== Elongation factor 1-alpha (EF1A) in Zea mays ==

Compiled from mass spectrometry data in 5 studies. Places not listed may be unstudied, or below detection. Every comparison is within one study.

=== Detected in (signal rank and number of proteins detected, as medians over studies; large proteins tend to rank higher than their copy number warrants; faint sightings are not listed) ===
- embryo — rank 39 of 1700 (1 study)
- callus — rank 70 of 1400 (1 study)
- root — rank 140 of 970 (2 studies, 20 to 250)
- leaf (Zea mays with Bipolaris maydis) — rank 200 of 680 (1 study)

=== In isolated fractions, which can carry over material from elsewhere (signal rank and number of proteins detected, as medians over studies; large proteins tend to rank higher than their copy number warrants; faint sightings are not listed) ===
- root apoplast, apoplastic fluid — rank 120 of 1200 (1 study)